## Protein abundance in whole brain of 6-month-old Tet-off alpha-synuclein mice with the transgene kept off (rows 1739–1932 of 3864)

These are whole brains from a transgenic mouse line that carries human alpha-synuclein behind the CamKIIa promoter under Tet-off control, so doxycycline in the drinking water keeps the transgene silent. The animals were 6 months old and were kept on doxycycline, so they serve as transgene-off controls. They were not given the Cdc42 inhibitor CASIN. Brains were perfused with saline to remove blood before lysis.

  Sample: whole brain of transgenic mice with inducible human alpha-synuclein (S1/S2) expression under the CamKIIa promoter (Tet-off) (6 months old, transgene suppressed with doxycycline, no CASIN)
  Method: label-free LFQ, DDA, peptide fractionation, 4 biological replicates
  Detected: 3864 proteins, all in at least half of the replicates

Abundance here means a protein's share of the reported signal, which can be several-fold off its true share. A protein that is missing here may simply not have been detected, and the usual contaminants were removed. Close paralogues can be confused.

gene_name,accession,protein_name,abundance (ppm),seen_in
Kif3b,Q61771,Kinesin-like protein KIF3B,49,4/4
Anxa3,O35639,Annexin A3,49,4/4
Hmgb3,O54879,High mobility group protein B3,49,4/4
Cmpk2,Q3U5Q7,"UMP-CMP kinase 2, mitochondrial",49,4/4
Arfip1,G5E8V9,Arfaptin-1,49,4/4
Sfpq,Q8VIJ6,"Splicing factor, proline- and glutamine-rich",49,4/4
Cyb5r3,Q9DCN2,NADH-cytochrome b5 reductase 3,49,4/4
Tbck,Q8BM85,TBC domain-containing protein kinase-like protein,49,4/4
Mon2,Q80TL7,Protein MON2 homolog,49,4/4
Pkia,P63248,cAMP-dependent protein kinase inhibitor alpha,48,4/4
Hcfc1,Q61191,Host cell factor 1,48,4/4
Ddx17,Q501J6,Probable ATP-dependent RNA helicase DDX17,48,4/4
Trappc13,Q3TIR1,Trafficking protein particle complex subunit 13,48,4/4
Psmg1,Q9JK23,Proteasome assembly chaperone 1,48,4/4
Mpp1,P70290,55 kDa erythrocyte membrane protein,48,4/4
Aip,O08915,AH receptor-interacting protein,48,4/4
S100a13,P97352,Protein S100-A13,48,4/4
Mlf2,Q99KX1,Myeloid leukemia factor 2,48,4/4
Cstf3,Q99LI7,Cleavage stimulation factor subunit 3,48,4/4
Acads,Q07417,"Short-chain specific acyl-CoA dehydrogenase, mitochondrial",48,4/4
Gmppb,Q8BTZ7,Mannose-1-phosphate guanylyltransferase catalytic subunit beta,48,4/4
Rin1,Q921Q7,Ras and Rab interactor 1,48,4/4
Rapgef4,Q9EQZ6,Rap guanine nucleotide exchange factor 4,48,4/4
Hsbp1,Q9CQZ1,Heat shock factor-binding protein 1,48,4/4
Rragc,Q99K70,Ras-related GTP-binding protein C,48,4/4
Phospho1,Q8R2H9,Phosphoethanolamine/phosphocholine phosphatase,48,4/4
Camsap3,Q80VC9,Calmodulin-regulated spectrin-associated protein 3,48,4/4
Gnb2,P62880,Guanine nucleotide-binding protein G(I)/G(S)/G(T) subunit beta-2,48,4/4
Gfus,P23591,GDP-L-fucose synthase,47,4/4
Rab4b,Q91ZR1,Ras-related protein Rab-4B,47,4/4
Setd3,Q91WC0,Actin-histidine N-methyltransferase,47,4/4
Acadsb,Q9DBL1,"Short/branched chain specific acyl-CoA dehydrogenase, mitochondrial",47,4/4
Snrpd2,P62317,Small nuclear ribonucleoprotein Sm D2,47,4/4
Dr1,Q91WV0,Protein Dr1,47,4/4
Nt5dc3,Q3UHB1,5'-nucleotidase domain-containing protein 3,47,4/4
Anapc1,P53995,Anaphase-promoting complex subunit 1,47,4/4
L2hgdh,Q91YP0,"L-2-hydroxyglutarate dehydrogenase, mitochondrial",47,4/4
Ssrp1,Q08943,FACT complex subunit SSRP1,47,4/4
Dnajb1,Q9QYJ3,DnaJ homolog subfamily B member 1,47,4/4
Rabggtb,P53612,Geranylgeranyl transferase type-2 subunit beta,47,4/4
Sf3a1,Q8K4Z5,Splicing factor 3A subunit 1,47,4/4
Chn2,Q80XD1,Beta-chimaerin,47,4/4
Tprkb,Q8QZZ7,EKC/KEOPS complex subunit Tprkb,47,4/4
Rpl27,P61358,Large ribosomal subunit protein eL27,47,4/4
Hecw2,Q6I6G8,E3 ubiquitin-protein ligase HECW2,46,4/4
Nfs1,Q9Z1J3,Cysteine desulfurase,46,4/4
Atp1a2,Q6PIE5,Sodium/potassium-transporting ATPase subunit alpha-2,46,4/4
Acadvl,P50544,"Very long-chain specific acyl-CoA dehydrogenase, mitochondrial",46,4/4
Chmp7,Q8R1T1,Charged multivesicular body protein 7,46,4/4
Shroom2,A2ALU4,Protein Shroom2,46,4/4
U2surp,Q6NV83,U2 snRNP-associated SURP motif-containing protein,46,2/4
Exoc2,Q9D4H1,Exocyst complex component 2,46,4/4
Kcmf1,Q80UY2,E3 ubiquitin-protein ligase KCMF1,46,4/4
Ctsl,P06797,Procathepsin L,46,4/4
Rab35,Q6PHN9,Ras-related protein Rab-35,46,4/4
Rheb,Q921J2,GTP-binding protein Rheb,46,4/4
Ubfd1,Q78JW9,Ubiquitin domain-containing protein UBFD1,46,4/4
Rabl6,Q5U3K5,Rab-like protein 6,46,4/4
Rraga,Q80X95,Ras-related GTP-binding protein A,46,4/4
Lrpap1,P55302,Alpha-2-macroglobulin receptor-associated protein,46,4/4
Pik3c3,Q6PF93,Phosphatidylinositol 3-kinase catalytic subunit type 3,46,4/4
Inf2,Q0GNC1,Inverted formin-2,46,4/4
Nt5c3a,Q9D020,Cytosolic 5'-nucleotidase 3A,46,4/4
Rad23a,P54726,UV excision repair protein RAD23 homolog A,45,4/4
Smc3,Q9CW03,Structural maintenance of chromosomes protein 3,45,4/4
Nhlrc2,Q8BZW8,NHL repeat-containing protein 2,45,4/4
Ttll12,Q3UDE2,Tubulin--tyrosine ligase-like protein 12,45,4/4
Syap1,Q9D5V6,Synapse-associated protein 1,45,4/4
Stat1,P42225,Signal transducer and activator of transcription 1,45,4/4
Ttr,P07309,Transthyretin,45,4/4
Uros,P51163,Uroporphyrinogen-III synthase,45,4/4
Ddx5,Q61656,Probable ATP-dependent RNA helicase DDX5,45,4/4
Snx6,Q6P8X1,Sorting nexin-6,45,4/4
Rps26,P62855,Small ribosomal subunit protein eS26,45,4/4
Rpl21,O09167,Large ribosomal subunit protein eL21,45,4/4
Fgf12,P61329,Fibroblast growth factor 12,45,4/4
Agfg1,Q8K2K6,Arf-GAP domain and FG repeat-containing protein 1,45,4/4
Plcg1,Q62077,"1-phosphatidylinositol 4,5-bisphosphate phosphodiesterase gamma-1",45,4/4
Cetn2,Q9R1K9,Centrin-2,45,4/4
Rps19,Q9CZX8,Small ribosomal subunit protein eS19,45,4/4
Asphd2,Q80VP9,Aspartate beta-hydroxylase domain-containing protein 2,45,3/4
Agap2,Q3UHD9,"Arf-GAP with GTPase, ANK repeat and PH domain-containing protein 2",45,4/4
Gucy1a1,Q9ERL9,Guanylate cyclase soluble subunit alpha-1,45,4/4
Arl1,P61211,ADP-ribosylation factor-like protein 1,45,4/4
Mark2,Q05512,Serine/threonine-protein kinase MARK2,45,4/4
Lrrc40,Q9CRC8,Leucine-rich repeat-containing protein 40,45,4/4
Washc2,Q6PGL7,WASH complex subunit 2,44,4/4
Nedd4,P46935,E3 ubiquitin-protein ligase NEDD4,44,4/4
Rps12,P63323,Small ribosomal subunit protein eS12,44,4/4
Spart,Q8R1X6,Spartin,44,4/4
Cpped1,Q8BFS6,Serine/threonine-protein phosphatase CPPED1,44,4/4
Arih1,Q9Z1K5,E3 ubiquitin-protein ligase ARIH1,44,4/4
Eif4a3,Q91VC3,Eukaryotic initiation factor 4A-III,44,4/4
Tph2,Q8CGV2,Tryptophan 5-hydroxylase 2,44,4/4
Map4k3,Q99JP0,Mitogen-activated protein kinase kinase kinase kinase 3,44,4/4
Nck1,Q99M51,SH2/SH3 adapter protein Nck1,44,4/4
Arfgef1,G3X9K3,Brefeldin A-inhibited guanine nucleotide-exchange protein 1,44,4/4
Rhob,P62746,Rho-related GTP-binding protein RhoB,44,4/4
Hadha,Q8BMS1,"Trifunctional enzyme subunit alpha, mitochondrial",44,4/4
Clvs1,Q9D4C9,Clavesin-1,44,4/4
Cadps2,Q8BYR5,Calcium-dependent secretion activator 2,44,4/4
Capn1,O35350,Calpain-1 catalytic subunit,44,4/4
Pdpk1,Q9Z2A0,3-phosphoinositide-dependent protein kinase 1,44,4/4
Acap2,Q6ZQK5,"Arf-GAP with coiled-coil, ANK repeat and PH domain-containing protein 2",44,4/4
Lrpprc,Q6PB66,"Leucine-rich PPR motif-containing protein, mitochondrial",44,4/4
Ublcp1,Q8BGR9,Ubiquitin-like domain-containing CTD phosphatase 1,44,4/4
Macrod1,Q922B1,ADP-ribose glycohydrolase MACROD1,44,4/4
Faah,O08914,Fatty-acid amide hydrolase 1,44,4/4
Eci2,Q9WUR2,Enoyl-CoA delta isomerase 2,44,4/4
Gsn,P13020,Gelsolin,44,4/4
Ntm,Q99PJ0,Neurotrimin,44,4/4
Pde10a,Q8CA95,"cAMP and cAMP-inhibited cGMP 3',5'-cyclic phosphodiesterase 10A",43,4/4
Rps27,Q6ZWU9,Small ribosomal subunit protein eS27,43,4/4
As3mt,Q91WU5,Arsenite methyltransferase,43,4/4
Syne1,Q6ZWR6,Nesprin-1,43,4/4
Gak,Q99KY4,Cyclin-G-associated kinase,43,4/4
Capza1,P47753,F-actin-capping protein subunit alpha-1,43,4/4
Sparcl1,P70663,SPARC-like protein 1,43,4/4
Eif4g2,Q62448,Eukaryotic translation initiation factor 4 gamma 2,43,4/4
Cdkn1b,P46414,Cyclin-dependent kinase inhibitor 1B,43,4/4
Pdhx,Q8BKZ9,"Pyruvate dehydrogenase protein X component, mitochondrial",43,4/4
Rcc2,Q8BK67,Protein RCC2,43,4/4
Pgrmc2,Q80UU9,Membrane-associated progesterone receptor component 2,43,4/4
Cdc42bpa,Q3UU96,Serine/threonine-protein kinase MRCK alpha,43,4/4
Bckdhb,Q6P3A8,"2-oxoisovalerate dehydrogenase subunit beta, mitochondrial",43,4/4
Mcee,Q9D1I5,"Methylmalonyl-CoA epimerase, mitochondrial",43,4/4
Gfod1,Q3UHD2,Glucose-fructose oxidoreductase domain-containing protein 1,43,4/4
Arhgdib,Q61599,Rho GDP-dissociation inhibitor 2,43,4/4
Bid,P70444,BH3-interacting domain death agonist,43,4/4
Bsn,O88737,Protein bassoon,43,4/4
Phka1,P18826,"Phosphorylase b kinase regulatory subunit alpha, skeletal muscle isoform",43,4/4
Srp54,P14576,Signal recognition particle subunit SRP54,43,4/4
Pcna,P17918,Proliferating cell nuclear antigen,43,4/4
Dnajc7,Q9QYI3,DnaJ homolog subfamily C member 7,43,4/4
Eps15l1,Q60902,Epidermal growth factor receptor substrate 15-like 1,43,4/4
Snta1,Q61234,Alpha-1-syntrophin,43,4/4
Ecpas,Q6PDI5,Proteasome adapter and scaffold protein ECM29,43,4/4
Pitpnb,P53811,Phosphatidylinositol transfer protein beta isoform,43,4/4
Ahi1,Q8K3E5,Jouberin,43,4/4
Aarsd1,Q3THG9,Alanyl-tRNA editing protein Aarsd1,43,4/4
Ddah2,Q99LD8,Putative hydrolase DDAH2,42,4/4
Chkb,O55229,Choline/ethanolamine kinase,42,4/4
Acaca,Q5SWU9,Acetyl-CoA carboxylase 1,42,4/4
Flna,Q8BTM8,Filamin-A,42,4/4
Crot,Q9DC50,Peroxisomal carnitine O-octanoyltransferase,42,4/4
Smarcc2,Q6PDG5,SWI/SNF complex subunit SMARCC2,42,4/4
Rmnd5a,Q80YQ8,E3 ubiquitin-protein ligase RMND5A,42,4/4
Carmil2,Q3V3V9,"Capping protein, Arp2/3 and myosin-I linker protein 2",42,4/4
Dbt,P53395,"Lipoamide acyltransferase component of branched-chain alpha-keto acid dehydrogenase complex, mitochondrial",42,4/4
Phaf1,Q922R1,Phagosome assembly factor 1,42,4/4
Tom1,O88746,Target of Myb1 membrane trafficking protein,42,4/4
Chm,Q9QXG2,Rab proteins geranylgeranyltransferase component A 1,42,4/4
Elmo1,Q8BPU7,Engulfment and cell motility protein 1,42,4/4
Adrm1,Q9JKV1,Proteasomal ubiquitin receptor ADRM1,42,4/4
Brsk1,Q5RJI5,Serine/threonine-protein kinase BRSK1,42,4/4
Wnk2,Q3UH66,Serine/threonine-protein kinase WNK2,42,4/4
Pitpnm1,O35954,Membrane-associated phosphatidylinositol transfer protein 1,42,4/4
Pdia4,P08003,Protein disulfide-isomerase A4,42,4/4
Vps25,Q9CQ80,Vacuolar protein-sorting-associated protein 25,42,4/4
Prps2,Q9CS42,Ribose-phosphate pyrophosphokinase 2,42,4/4
Garnl3,Q3V0G7,GTPase-activating Rap/Ran-GAP domain-like protein 3,42,4/4
Vps33a,Q9D2N9,Vacuolar protein sorting-associated protein 33A,42,4/4
Anln,Q8K298,Anillin,41,4/4
Scp2,P32020,Sterol carrier protein 2,41,4/4
U2af1,Q9D883,Splicing factor U2AF 35 kDa subunit,41,4/4
Cnbp,P53996,CCHC-type zinc finger nucleic acid binding protein,41,4/4
Gtf2i,Q9ESZ8,General transcription factor II-I,41,4/4
Shf,Q8CG80,SH2 domain-containing adapter protein F,41,4/4
Aldh18a1,Q9Z110,Delta-1-pyrroline-5-carboxylate synthase,41,4/4
Eea1,Q8BL66,Early endosome antigen 1,41,4/4
Nek9,Q8K1R7,Serine/threonine-protein kinase Nek9,41,4/4
Abhd4,Q8VD66,(Lyso)-N-acylphosphatidylethanolamine lipase,41,4/4
Vapb,Q9QY76,Vesicle-associated membrane protein-associated protein B,41,4/4
Fis1,Q9CQ92,Mitochondrial fission 1 protein,41,4/4
Dtx3,Q80V91,Probable E3 ubiquitin-protein ligase DTX3,41,4/4
Ube2z,Q3UE37,Ubiquitin-conjugating enzyme E2 Z,41,4/4
Ubl4a,P21126,Ubiquitin-like protein 4A,41,4/4
Dlgap2,Q8BJ42,Disks large-associated protein 2,41,4/4
Lyplal1,Q3UFF7,Lysophospholipase-like protein 1,41,4/4
Atg4b,Q8BGE6,Cysteine protease ATG4B,41,4/4
Samhd1,Q60710,Deoxynucleoside triphosphate triphosphohydrolase SAMHD1,41,4/4
Tiam1,Q60610,Rho guanine nucleotide exchange factor TIAM1,41,4/4
Txndc5,Q91W90,Thioredoxin domain-containing protein 5,41,4/4
Cnot1,Q6ZQ08,CCR4-NOT transcription complex subunit 1,41,4/4
Pdia6,Q922R8,Protein disulfide-isomerase A6,41,4/4
Sphk2,Q9JIA7,Sphingosine kinase 2,41,4/4
Trappc10,Q3TLI0,Trafficking protein particle complex subunit 10,41,4/4
Alg2,Q9DBE8,"Alpha-1,3/1,6-mannosyltransferase ALG2",41,4/4
Rpl15,Q9CZM2,Large ribosomal subunit protein eL15,41,4/4
Mix23,Q8R3Q6,Protein MIX23,41,4/4
Coro2a,Q8C0P5,Coronin-2A,41,4/4
Atg2a,Q6P4T0,Autophagy-related protein 2 homolog A,41,4/4
Ak2,Q9WTP6,"Adenylate kinase 2, mitochondrial",41,4/4
Limk1,P53668,LIM domain kinase 1,40,4/4